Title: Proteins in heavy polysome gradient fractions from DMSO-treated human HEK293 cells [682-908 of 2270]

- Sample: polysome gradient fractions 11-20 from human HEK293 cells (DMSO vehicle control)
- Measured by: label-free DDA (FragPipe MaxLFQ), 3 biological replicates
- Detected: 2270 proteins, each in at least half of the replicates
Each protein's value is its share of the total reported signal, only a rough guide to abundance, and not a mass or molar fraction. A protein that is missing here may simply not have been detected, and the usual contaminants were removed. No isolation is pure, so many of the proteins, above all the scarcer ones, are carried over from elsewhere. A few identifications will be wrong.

rank	gene	protein name	share (ppm)	annotated in
682	NEMF	Ribosome quality control complex subunit NEMF	130	cytoplasm and cytosol
683	COIL	Coilin	130	nucleus and cajal body
684	CDK11B	Cyclin-dependent kinase 11B	130	cytoplasm and nucleus
685	PSMD12	26S proteasome non-ATPase regulatory subunit 12	120	
686	NOP53	Ribosome biogenesis protein NOP53	120	nucleus and nucleolus
687	SDC2	Syndecan-2	120	membrane
688	ACACA	Acetyl-CoA carboxylase 1	120	cytoplasm and cytosol
689	ATP1A1	Sodium/potassium-transporting ATPase subunit alpha-1	120	cell membrane and basolateral cell membrane
690	SRPK1	SRSF protein kinase 1	120	cytoplasm and nucleus
691	DDX10	Probable ATP-dependent RNA helicase DDX10	120	cytoplasm and nucleus
692	NSD2	Histone-lysine N-methyltransferase NSD2	120	nucleus and chromosome
693	RRS1	Ribosome biogenesis regulatory protein homolog	120	nucleus and nucleolus
694	PPP6R1	Serine/threonine-protein phosphatase 6 regulatory subunit 1	120	cytoplasm
695	LRRC41	Leucine-rich repeat-containing protein 41	120	
696	DPM1	Dolichol-phosphate mannosyltransferase subunit 1	120	endoplasmic reticulum
697	SRSF11	Serine/arginine-rich splicing factor 11	120	nucleus
698	HSPE1	10 kDa heat shock protein, mitochondrial	120	mitochondrion
699	MRPS23	Small ribosomal subunit protein mS23	120	mitochondrion
700	SRP72	Signal recognition particle subunit SRP72	120	cytoplasm and endoplasmic reticulum
701	GLE1	mRNA export factor GLE1	120	nucleus and cytoplasm
702	SKIC3	Superkiller complex protein 3	120	cytoplasm and nucleus
703	NRDE2	Nuclear exosome regulator NRDE2	120	nucleus and nucleolus
704	MAP2K7	Dual specificity mitogen-activated protein kinase kinase 7	120	nucleus and cytoplasm
705	LLPH	Protein LLP homolog	120	nucleus and nucleolus
706	ZC3H3	Zinc finger CCCH domain-containing protein 3	120	nucleus
707	ADNP	Activity-dependent neuroprotector homeobox protein	120	nucleus and chromosome
708	SUPT16H	FACT complex subunit SPT16	120	nucleus and chromosome
709	TARDBP	TAR DNA-binding protein 43	120	nucleus and cytoplasm
710	ORC1	Origin recognition complex subunit 1	120	nucleus
711	SMARCD1	SWI/SNF-related matrix-associated actin-dependent regulator of chromatin subfamily D member 1	120	nucleus
712	MRTO4	mRNA turnover protein 4 homolog	120	nucleus and nucleolus
713	CLPB	Mitochondrial disaggregase	120	mitochondrion
714	MRPL41	Large ribosomal subunit protein mL41	120	mitochondrion
715	GADD45GIP1	Large ribosomal subunit protein mL64	120	mitochondrion and nucleus
716	TXN	Thioredoxin	120	nucleus and cytoplasm
717	PCNT	Pericentrin	120	cytoplasm and cytoskeleton
718	TMEM209	Transmembrane protein 209	120	membrane and nucleus
719	INTS12	Integrator complex subunit 12	120	nucleus
720	ZC3H11A	Zinc finger CCCH domain-containing protein 11A	120	nucleus
721	PHF6	PHD finger protein 6	120	nucleus and nucleolus
722	NF1	Neurofibromin	120	nucleus and nucleolus
723	PDCD11	Protein RRP5 homolog	120	nucleus and nucleolus
724	MYO9A	Unconventional myosin-IXa	120	membrane and cytoplasm
725	TNRC6A	Trinucleotide repeat-containing gene 6A protein	120	cytoplasm and p-body
726	ANXA11	Annexin A11	120	cytoplasm and melanosome
727	VPS18	Vacuolar protein sorting-associated protein 18 homolog	110	late endosome membrane and lysosome
728	NDC1	Nucleoporin NDC1	110	nucleus and nuclear pore complex
729	VPS50	Syndetin	110	recycling endosome and membrane
730	GATAD2B	Transcriptional repressor p66-beta	110	nucleus and chromosome
731	NOC2L	Nucleolar complex protein 2 homolog	110	nucleus and nucleoplasm
732	SAFB2	Scaffold attachment factor B2	110	cytoplasm and nucleus
733	RPTOR	Regulatory-associated protein of mTOR	110	lysosome and cytoplasm
734	EIF4B	Eukaryotic translation initiation factor 4B	110	
735	DDX28	Probable ATP-dependent RNA helicase DDX28	110	nucleus and mitochondrion
736	SRBD1	S1 RNA-binding domain-containing protein 1	110	
737	SFXN1	Sideroflexin-1	110	mitochondrion
738	FARP1	FERM, ARHGEF and pleckstrin domain-containing protein 1	110	cell membrane and synapse
739	ANAPC1	Anaphase-promoting complex subunit 1	110	
740	DHCR24	Delta(24)-sterol reductase	110	endoplasmic reticulum and Golgi
741	SLFN11	Schlafen family member 11	110	nucleus and chromosome
742	NEPRO	Nucleolus and neural progenitor protein	110	nucleus and nucleolus
743	PLRG1	Pleiotropic regulator 1	110	nucleus
744	TRIP13	Pachytene checkpoint protein 2 homolog	110	
745	SNRPD3	Small nuclear ribonucleoprotein Sm D3	110	cytoplasm and cytosol
746	CDK2	Cyclin-dependent kinase 2	110	cytoplasm and cytoskeleton
747	HLTF	Helicase-like transcription factor	110	cytoplasm and nucleus
748	ARHGDIA	Rho GDP-dissociation inhibitor 1	110	cytoplasm
749	CNOT9	CCR4-NOT transcription complex subunit 9	110	nucleus and cytoplasm
750	ATAD5	ATPase family AAA domain-containing protein 5	110	nucleus
751	PEX1	Peroxisomal ATPase PEX1	110	cytoplasm and cytosol
752	EXOC6B	Exocyst complex component 6B	110	
753	NAMPT	Nicotinamide phosphoribosyltransferase	110	nucleus and cytoplasm
754	USO1	General vesicular transport factor p115	110	cytoplasm and cytosol
755	CIP2A	Protein CIP2A	110	cytoplasm and chromosome
756	HSPA4	Heat shock 70 kDa protein 4	110	cytoplasm
757	GAPVD1	GTPase-activating protein and VPS9 domain-containing protein 1	110	membrane and endosome
758	FASN	Fatty acid synthase	110	cytoplasm and melanosome
759	DMD	Dystrophin	110	cell membrane and sarcolemma
760	IQCB1	IQ calmodulin-binding motif-containing protein 1	110	cytoplasm and cytoskeleton
761	ATAT1	Alpha-tubulin N-acetyltransferase 1	110	cytoplasm and membrane
762	KRI1	Protein KRI1 homolog	110	
763	ARAF	Serine/threonine-protein kinase A-Raf	110	
764	TSC1	Hamartin	110	lysosome and cytoplasm
765	SCAPER	S phase cyclin A-associated protein in the endoplasmic reticulum	110	endoplasmic reticulum and nucleus
766	MMTAG2	Multiple myeloma tumor-associated protein 2	110	
767	MRPL11	Large ribosomal subunit protein uL11m	110	mitochondrion
768	OTUD4	OTU domain-containing protein 4	100	cytoplasm and nucleus
769	SART3	Spliceosome associated factor 3, U4/U6 recycling protein	100	nucleus and nucleoplasm
770	OGT	UDP-N-acetylglucosamine--peptide N-acetylglucosaminyltransferase 110 kDa subunit	100	nucleus and cytoplasm
771	CLASP2	CLIP-associating protein 2	100	cytoplasm and cytoskeleton
772	PI4KA	Phosphatidylinositol 4-kinase alpha	100	cytoplasm and cell membrane
773	RPS6KA3	Ribosomal protein S6 kinase alpha-3	100	nucleus and cytoplasm
774	H3C1	Histone H3.1	100	nucleus and chromosome
775	UQCRC2	Cytochrome b-c1 complex subunit 2, mitochondrial	100	mitochondrion
776	CWC22	Pre-mRNA-splicing factor CWC22 homolog	100	nucleus
777	HERC2	E3 ubiquitin-protein ligase HERC2	100	cytoplasm and cytoskeleton
778	TFIP11	Tuftelin-interacting protein 11	100	cytoplasm and nucleus
779	SKIC2	Superkiller complex protein 2	100	nucleus and cytoplasm
780	JUP	Junction plakoglobin	100	cell junction and adherens junction
781	NCAPG2	Condensin-2 complex subunit G2	100	nucleus
782	AP2B1	AP-2 complex subunit beta	100	cell membrane and membrane
783	SNRPA	U1 small nuclear ribonucleoprotein A	100	nucleus
784	DERL1	Derlin-1	100	endoplasmic reticulum
785	SLU7	Pre-mRNA-splicing factor SLU7	100	nucleus and cytoplasm
786	COLGALT1	Procollagen galactosyltransferase 1	100	endoplasmic reticulum
787	DIS3	Exosome complex exonuclease RRP44	100	cytoplasm and nucleus
788	ITPR3	Inositol 1,4,5-trisphosphate-gated calcium channel ITPR3	100	endoplasmic reticulum and cytoplasmic vesicle
789	UBAC2	Ubiquitin-associated domain-containing protein 2	100	endoplasmic reticulum
790	SHC1	SHC-transforming protein 1	100	cytoplasm and cell junction
791	RADX	RPA-related protein RADX	100	chromosome
792	DIMT1	Dimethyladenosine transferase	99	nucleus and nucleoplasm
793	SNRPB	Small nuclear ribonucleoprotein-associated proteins B and B'	99	cytoplasm and cytosol
794	XRCC1	DNA repair protein XRCC1	99	nucleus and chromosome
795	CUL7	Cullin-7	98	cytoplasm and cytoskeleton
796	MRPL40	Large ribosomal subunit protein mL40	98	mitochondrion
797	ABT1	Activator of basal transcription 1	98	nucleus and nucleolus
798	CHEK1	Serine/threonine-protein kinase Chk1	98	nucleus and chromosome
799	NDUFS2	NADH dehydrogenase [ubiquinone] iron-sulfur protein 2, mitochondrial	98	mitochondrion
800	MRPL3	Large ribosomal subunit protein uL3m	98	mitochondrion
801	HNRNPA3	Heterogeneous nuclear ribonucleoprotein A3	97	nucleus
802	SAMM50	Sorting and assembly machinery component 50 homolog	97	mitochondrion and cytoplasm
803	OGFR	Opioid growth factor receptor	97	cytoplasm and nucleus
804	SSX2IP	Afadin- and alpha-actinin-binding protein	97	cell junction and adherens junction
805	TRIM27	Zinc finger protein RFP	96	nucleus and cytoplasm
806	NEK1	Serine/threonine-protein kinase Nek1	96	nucleus and cytoplasm
807	NDUFS7	NADH dehydrogenase [ubiquinone] iron-sulfur protein 7, mitochondrial	96	mitochondrion
808	LAMTOR1	Ragulator complex protein LAMTOR1	96	lysosome and late endosome membrane
809	PSMC2	26S proteasome regulatory subunit 7	96	cytoplasm
810	EIF5B	Eukaryotic translation initiation factor 5B	96	cytoplasm
811	OSBPL8	Oxysterol-binding protein-related protein 8	95	endoplasmic reticulum and nucleus
812	MYL6	Myosin light polypeptide 6	95	
813	RING1	E3 ubiquitin-protein ligase RING1	95	nucleus
814	MTREX	Exosome RNA helicase MTR4	95	nucleus and nucleoplasm
815	NDUFS4	NADH dehydrogenase [ubiquinone] iron-sulfur protein 4, mitochondrial	95	mitochondrion
816	AP2M1	AP-2 complex subunit mu	95	cell membrane and membrane
817	TBL2	Transducin beta-like protein 2	94	
818	UBAP2L	Ubiquitin-associated protein 2-like	93	nucleus and chromosome
819	GEMIN7	Gem-associated protein 7	93	nucleus and nucleoplasm
820	MRPL53	Large ribosomal subunit protein mL53	93	mitochondrion
821	NME1	Nucleoside diphosphate kinase A	93	cytoplasm and nucleus
822	ZNF800	Zinc finger protein 800	93	nucleus
823	MED14	Mediator of RNA polymerase II transcription subunit 14	93	nucleus
824	SSB	Lupus La protein	93	nucleus
825	TCP1	T-complex protein 1 subunit alpha	93	cytoplasm and cytosol
826	XPO5	Exportin-5	93	nucleus and cytoplasm
827	MRPL49	Large ribosomal subunit protein mL49	93	mitochondrion
828	MINK1	Misshapen-like kinase 1	92	cytoplasm and postsynaptic density
829	SHMT1	Serine hydroxymethyltransferase, cytosolic	92	cytoplasm
830	ESPL1	Separin	92	cytoplasm and nucleus
831	PDCD6IP	Programmed cell death 6-interacting protein	92	cytoplasm and cytosol
832	POP1	Ribonucleases P/MRP protein subunit POP1	92	nucleus and nucleolus
833	DHX15	ATP-dependent RNA helicase DHX15	91	nucleus and nucleolus
834	MYO9B	Unconventional myosin-IXb	91	cytoplasm and cell cortex
835	MRPL44	Large ribosomal subunit protein mL44	90	mitochondrion
836	CCDC8	Coiled-coil domain-containing protein 8	90	cytoplasm and cytoskeleton
837	HJURP	Holliday junction recognition protein	90	nucleus and nucleolus
838	SNTB1	Beta-1-syntrophin	90	cell membrane and sarcolemma
839	TAOK2	Serine/threonine-protein kinase TAO2	90	cytoplasmic vesicle membrane and cytoplasm
840	PRRC2A	Protein PRRC2A	90	cytoplasm and nucleus
841	MRPL48	Large ribosomal subunit protein mL48	89	mitochondrion
842	SLC25A10	Mitochondrial dicarboxylate carrier	89	mitochondrion
843	GIGYF2	GRB10-interacting GYF protein 2	89	
844	SAFB	Scaffold attachment factor B1	89	nucleus
845	NDUFS6	NADH dehydrogenase [ubiquinone] iron-sulfur protein 6, mitochondrial	89	mitochondrion
846	NOP56	Nucleolar protein 56	89	nucleus and nucleolus
847	TNRC6C	Trinucleotide repeat-containing gene 6C protein	89	
848	NFXL1	NF-X1-type zinc finger protein NFXL1	89	membrane
849	DPF2	Zinc finger protein ubi-d4	88	nucleus and cytoplasm
850	DICER1	Endoribonuclease Dicer	88	cytoplasm and perinuclear region
851	CDK5	Cyclin-dependent kinase 5	88	cytoplasm and nucleus
852	TOP2B	DNA topoisomerase 2-beta	88	nucleus and nucleolus
853	EP400	E1A-binding protein p400	88	nucleus
854	MRPL22	Large ribosomal subunit protein uL22m	88	mitochondrion
855	CEP44	Centrosomal protein of 44 kDa	88	cytoplasm and cytoskeleton
856	VPS51	Vacuolar protein sorting-associated protein 51 homolog	87	Golgi and recycling endosome
857	ATP5F1D	ATP synthase F(1) complex subunit delta, mitochondrial	87	mitochondrion
858	DNAAF5	Dynein axonemal assembly factor 5	87	cytoplasm and dynein axonemal particle
859	HSP90B1	Endoplasmin	87	endoplasmic reticulum and sarcoplasmic reticulum lumen
860	MLST8	Target of rapamycin complex subunit LST8	86	lysosome and cytoplasm
861	NOC4L	Nucleolar complex protein 4 homolog	86	nucleus and nucleolus
862	ZMYND8	MYND-type zinc finger-containing chromatin reader ZMYND8	86	nucleus and chromosome
863	DDOST	Dolichyl-diphosphooligosaccharide--protein glycosyltransferase 48 kDa subunit	86	endoplasmic reticulum
864	SLC25A17	Peroxisomal membrane protein PMP34	85	cytoplasm and peroxisome
865	KNOP1	Lysine-rich nucleolar protein 1	85	nucleus and nucleolus
866	CCDC61	Centrosomal protein CCDC61	85	cytoplasm and cytoskeleton
867	ELAVL1	ELAV-like protein 1	84	cytoplasm and nucleus
868	SEC24C	Protein transport protein Sec24C	84	cytoplasmic vesicle and copii-coated vesicle membrane
869	NDUFA7	NADH dehydrogenase [ubiquinone] 1 alpha subcomplex subunit 7	84	mitochondrion
870	SLC25A22	Mitochondrial glutamate carrier 1	84	mitochondrion
871	AHDC1	Transcription factor Gibbin	84	nucleus and chromosome
872	KIF20A	Kinesin-like protein KIF20A	84	Golgi and cytoplasm
873	UBE2S	Ubiquitin-conjugating enzyme E2 S	84	
874	LAMC1	Laminin subunit gamma-1	84	secreted and extracellular space
875	PHKB	Phosphorylase b kinase regulatory subunit beta	83	cell membrane
876	POLD3	DNA polymerase delta subunit 3	83	cytoplasm and nucleus
877	TUBGCP2	Gamma-tubulin complex component 2	82	cytoplasm and cytoskeleton
878	CNOT11	CCR4-NOT transcription complex subunit 11	82	cytoplasm and nucleus
879	ANKLE2	Ankyrin repeat and LEM domain-containing protein 2	82	endoplasmic reticulum
880	CDC40	Pre-mRNA-processing factor 17	81	nucleus
881	ERCC6	DNA excision repair protein ERCC-6	81	nucleus and chromosome
882	TTI1	TELO2-interacting protein 1 homolog	80	cytoplasm
883	ALDOC	Fructose-bisphosphate aldolase C	80	
884	WDR18	WD repeat-containing protein 18	80	nucleus and nucleolus
885	CKAP5	Cytoskeleton-associated protein 5	80	cytoplasm and cytoskeleton
886	AAAS	Aladin	80	nucleus and nuclear pore complex
887	RPL37	Large ribosomal subunit protein eL37	80	cytoplasm
888	RBMX	RNA-binding motif protein, X chromosome	80	nucleus
889	RFC5	Replication factor C subunit 5	79	nucleus
890	NAP1L1	Nucleosome assembly protein 1-like 1	79	nucleus and melanosome
891	HNRNPDL	Heterogeneous nuclear ribonucleoprotein D-like	79	nucleus and cytoplasm
892	LRRC40	Leucine-rich repeat-containing protein 40	79	
893	ATP13A1	Endoplasmic reticulum transmembrane helix translocase	79	endoplasmic reticulum
894	UBA52	Ubiquitin-ribosomal protein eL40 fusion protein	79	cytoplasm and nucleus
895	GEMIN5	Gem-associated protein 5	78	nucleus and nucleoplasm
896	DHX29	ATP-dependent RNA helicase DHX29	78	cytoplasm
897	RABL3	Rab-like protein 3	78	
898	PPIG	Peptidyl-prolyl cis-trans isomerase G	78	nucleus
899	POLDIP3	Polymerase delta-interacting protein 3	78	nucleus and cytoplasm
900	ATXN10	Ataxin-10	78	cytoplasm and perinuclear region
901	NCAPG	Condensin complex subunit 3	77	nucleus and cytoplasm
902	GNL1	Guanine nucleotide-binding protein-like 1	77	
903	PSMD6	26S proteasome non-ATPase regulatory subunit 6	77	
904	INO80	Chromatin-remodeling ATPase INO80	77	cytoplasm and nucleus
905	TARS3	Threonine--tRNA ligase 2, cytoplasmic	77	cytoplasm and nucleus
906	DLD	Dihydrolipoyl dehydrogenase, mitochondrial	77	mitochondrion and nucleus
907	CDC6	Cell division control protein 6 homolog	77	nucleus and cytoplasm
908	MRPL46	Large ribosomal subunit protein mL46	76	mitochondrion